**Oryza sativa LFNR1, Ferredoxin--NADP reductase, leaf isozyme 1, chloroplastic [P41344]**

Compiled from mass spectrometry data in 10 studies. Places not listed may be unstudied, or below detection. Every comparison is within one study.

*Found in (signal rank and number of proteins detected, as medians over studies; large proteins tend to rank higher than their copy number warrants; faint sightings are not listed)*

- leaf	no. 80 of 4500 (6 studies, 22 to 1100)
- seedling	no. 84 of 4200 (1 study)
- leaf (Oryza sativa with Schizotetranychus oryzae)	no. 57 of 510 (1 study)
- shoot (Oryza sativa with Rhizoctonia solani)	no. 260 of 4300 (1 study)
- shoot	no. 280 of 4300 (1 study)
- leaf (Oryza sativa with Magnaporthe oryzae)	no. 370 of 2300 (1 study)

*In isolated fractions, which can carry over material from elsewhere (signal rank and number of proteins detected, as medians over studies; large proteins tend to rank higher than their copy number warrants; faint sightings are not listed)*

- chloroplasts, membranes	no. 42 of 440 (1 study)
- leaf, plasma membrane	no. 280 of 2000 (1 study)

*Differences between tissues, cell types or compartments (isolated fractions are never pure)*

- seed vs leaf [Oryza sativa]: 9.6× lower (n=3)